**Mus musculus Fhit, Bis(5'-adenosyl)-triphosphatase**

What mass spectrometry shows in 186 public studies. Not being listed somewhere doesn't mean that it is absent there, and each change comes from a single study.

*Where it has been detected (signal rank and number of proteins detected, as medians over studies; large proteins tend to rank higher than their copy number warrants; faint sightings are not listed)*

Hepa 1-6 cells [no. 1300 of 7800 (1 study)]
intestinal epithelial cells [no. 1900 of 7300 (1 study)]
microglia [no. 1800 of 6100 (6 studies, 1700 to 2700)]
pancreatic islets [no. 2400 of 8400 (3 studies, 1500 to 2700)]
midbrain [no. 2000 of 5100 (1 study)]
glomerulus [no. 2300 of 6300 (3 studies, 1600 to 2800)]
kidney [no. 2100 of 5200 (22 studies, middle half 1600 to 2500)]
kidney tubules [no. 2300 of 6100 (2 studies, 1500 to 3000)]
hypothalamus [no. 2500 of 7100 (2 studies, 840 to 4100)]
large intestine [no. 2500 of 7300 (1 study)]
oocytes [no. 1900 of 3800 (4 studies, 1000 to 4000)]
colon epithelium (Mus musculus with Citrobacter rodentium) [no. 2600 of 6300 (1 study)]
brown adipose tissue [no. 2600 of 6000 (5 studies, 1700 to 4600)]
brain endothelial cells [no. 3000 of 7200 (1 study)]
epididymal white adipose tissue [no. 2700 of 5500 (4 studies, 1300 to 3300)]
liver [no. 2600 of 5400 (53 studies, middle half 2200 to 3100)]
marginal zone B cells [no. 2500 of 4900 (1 study)]
splenic marginal zone B cells [no. 2500 of 4900 (1 study)]
skeletal muscle [no. 2900 of 6100 (2 studies, 2100 to 3600)]
nucleus accumbens [no. 2700 of 5400 (1 study)]
hepatoma cells [no. 3400 of 8600 (1 study)]
gonadal adipose tissue [no. 3100 of 6400 (1 study)]
MIN6 cells [no. 3500 of 8300 (1 study)]
reprogrammed hepatocytes [no. 2400 of 3800 (1 study)]
striatum [no. 2900 of 5700 (5 studies, 1900 to 4500)]
distal colon [no. 3100 of 6000 (1 study)]
cortex [no. 3300 of 6700 (1 study)]
peritoneal mast cells [no. 2700 of 4700 (1 study)]
proximal colon [no. 3100 of 5900 (1 study)]
spinal cord [no. 3000 of 5400 (2 studies, 2000 to 3900)]
spleen B cells [no. 3000 of 5300 (1 study)]
thalamus [no. 3800 of 8800 (1 study)]
heart [no. 2700 of 4600 (3 studies, 2300 to 3000)]
intestinal crypts [no. 2600 of 4100 (1 study)]
colon (Mus musculus with Citrobacter rodentium) [no. 2800 of 4700 (1 study)]
hepatocytes [no. 3500 of 7100 (2 studies, 2200 to 4800)]
astrocytes [no. 3400 of 6800 (2 studies, 1800 to 5100)]
spermatogonia [no. 3600 of 7300 (1 study)]
dorsal root ganglion [no. 4100 of 8800 (2 studies, 3800 to 4400)]
brain [no. 3500 of 6300 (20 studies, middle half 3100 to 3800)]
sciatic nerve [no. 3600 of 6700 (4 studies, 2200 to 4800)]
cerebellum [no. 3300 of 5700 (4 studies, 1900 to 4200)]
visceral adipose tissue [no. 3500 of 6300 (2 studies, 1800 to 5200)]
natural killer cells [no. 3000 of 4600 (1 study)]
hippocampus [no. 3500 of 6000 (9 studies, middle half 3300 to 3700)]
intestinal organoids [no. 3300 of 5300 (2 studies, 2800 to 3700)]
paw skin [no. 3800 of 6900 (2 studies, 3700 to 3900)]
Th2 cells [no. 3900 of 7200 (1 study)]
CD8+ T cells [no. 3800 of 6500 (1 study)]
subcutaneous white adipose tissue [no. 4000 of 7100 (2 studies, 3400 to 4500)]
subcutaneous adipose tissue [no. 3700 of 6200 (2 studies, 2200 to 5300)]
small intestine [no. 3400 of 5200 (1 study)]
colon epithelial cells [no. 3800 of 6200 (2 studies, 2400 to 5100)]
gonadal white adipocytes [no. 4200 of 7600 (1 study)]
prefrontal cortex [no. 3900 of 6400 (1 study)]
immortalized bone marrow-derived macrophages [no. 3500 of 5100 (1 study)]
hematopoietic progenitor cells [no. 4000 of 6600 (1 study)]
cerebral cortex [no. 4300 of 7000 (5 studies, 3400 to 5700)]
retina [no. 4400 of 7300 (3 studies, 4000 to 5100)]
mini-oocytes [no. 4000 of 6000 (1 study)]
forebrain [no. 4500 of 7600 (1 study)]
lung fibroblasts [no. 4400 of 7100 (1 study)]
pancreas [no. 4600 of 7400 (2 studies, 4000 to 5200)]
ovary [no. 4500 of 6900 (2 studies, 3900 to 5100)]
glomeruli [no. 5400 of 9700 (1 study)]
thymus [no. 5100 of 7900 (2 studies, 4700 to 5500)]
testis [no. 5500 of 8600 (1 study)]
B cells [no. 5100 of 7500 (1 study)]
spleen [no. 5600 of 8600 (3 studies, 3600 to 6300)]
cortical neurons [no. 5700 of 8600 (1 study)]

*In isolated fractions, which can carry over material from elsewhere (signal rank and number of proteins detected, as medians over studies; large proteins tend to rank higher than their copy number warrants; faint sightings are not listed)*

kidney, nuclear extract [no. 920 of 7200 (1 study)]

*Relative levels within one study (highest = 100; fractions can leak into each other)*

kidney 100
microglia 100, cultured microglia 5
kidney 100, liver 62, brain 48
kidney 100, liver 77, skeletal muscle 61, large intestine 50, down to stomach 17
dorsal spinal cord 100, paw skin 48, dorsal root ganglion 47, sciatic nerve 42
fractions of 4T1 cells: motile vesicles 100, small extracellular vesicles 32, 2800 g pellet 12, large extracellular vesicles 10, down to blebbisomes 3

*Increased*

splenic B cells from Cd23-cre mice activated for 24 h on CD40L-expressing feeder cells with IL-4; Eif4a1 knockout vs wild type: 2.2-fold (n=3)
B cells purified from lymph nodes of adult C57BL/6 mice; anti-CD40 (40 h) vs naive: 2.4-fold (n=3)
cecum of adult female C57BL/6J mice; germ-free vs conventional microbiota: quantified only in Germ-free (n=7)
ultrapure mitochondria isolated from hearts of 17-week-old mice; Ssbp1 knockout vs control: 1.8-fold (n=5)
Percoll-purified mitochondria from hearts of mice; Polrmt knockout vs control: quantified only in Polrmt KO (n=9)
inguinal white adipose tissue of adult male C57BL/6J mice; high-fat diet-induced obesity vs chow-fed control: 3.1-fold (n=5)
mini-gut organoids grown from mouse Lgr5+ intestinal stem cells in Matrigel; differentiated enterocyte-like state (Wnt inhibition with IWP-2) vs crypt-like state (Wnt stimulation with CHIR99021): 1.9-fold (n=3)
mini-gut organoids grown in Matrigel from mouse Lgr5+ intestinal stem cells; differentiated (Wnt inhibition, IWP-2) vs crypt-like (Wnt stimulation, CHIR99021): 1.9-fold (n=3)
kidney of C57BL/6J mice; 4 weeks vs 1 week of age: 2.7-fold (n=10)
liver tissue of adult male C57BL/6N mice on a high-fat diet; IMT vs vehicle, both on a high-fat diet: 1.5-fold (n=3)
liver of mice; liver-specific Lonp1 knockout vs wild type: 2-fold (n=3)

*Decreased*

EpCAM+ colonic epithelial cells sorted from distal colon of C57BL/6 mice; wild-type C. rodentium-attached cells (6 dpi) vs uninfected: 1.8-fold (n=3)
EpCAM+ colonic epithelial cells sorted from distal colon of C57BL/6 mice; CRM12 C. rodentium-attached cells (6 dpi) vs uninfected: 1.5-fold (n=3)
medium conditioned for 24 h by gonadal white adipose tissue adipocytes from high-fat-diet-fed mice; medium from Atg7 knockout adipocytes vs medium from wild type adipocytes, both on high-fat diet: 2.6-fold (n=4)
intestinal epithelial cells isolated from the colon of mice; wild-type Citrobacter rodentium infection vs uninfected: 2-fold (n=2)
kidney of adult mice; unilateral ureteral obstruction vs sham operation: quantified only in Sham (n=5)
kidney of mice with hepatocyte-specific Uox deletion and control mice; liver-specific Uox knockout vs control: 1.6-fold (n=6)
liver of mice; Coasy ASO vs control ASO, both on CDAHFD: 2.1-fold (n=6)
liver of mice fed a choline-deficient, L-amino acid-defined, high-fat diet; CGI-58 ASO vs control ASO, both on CDAHFD: 2.2-fold (n=6)
CD11b-positive microglia isolated from cerebrum of mice; APP NL-G-F knock-in vs wild type, 12 months old: 2.2-fold (n=3)

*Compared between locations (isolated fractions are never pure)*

extracellular vesicles from mouse 4T1 breast cancer cells; MoVes vs small EVs: 3.3-fold higher (n=3)
extracellular vesicles from mouse 4T1 breast cancer cells; MoVes vs large EVs: 8-fold higher (n=3)
Mus musculus; dorsal spinal cord vs dorsal root ganglia: 2.1-fold higher (n=6)
Mus musculus; kidney vs brain: 2-fold higher (n=2)
Mus musculus nuclear extract; kidney vs liver, ZT4: 5.7-fold higher (n=3)
Mus musculus nuclear extract; kidney vs liver, ZT7: 5.2-fold higher (n=3)
Mus musculus nuclear extract; kidney vs liver, ZT10: 3.4-fold higher (n=3)
Mus musculus; lung vs kidney: quantified only in kidney (n=3)
Mus musculus nuclear extract; lung vs liver, ZT10: 6.8-fold lower (n=3)
Mus musculus; pDC vs cDC1: quantified only in pDC (n=4)
Mus musculus; pDC vs cDC2: 6-fold higher (n=4)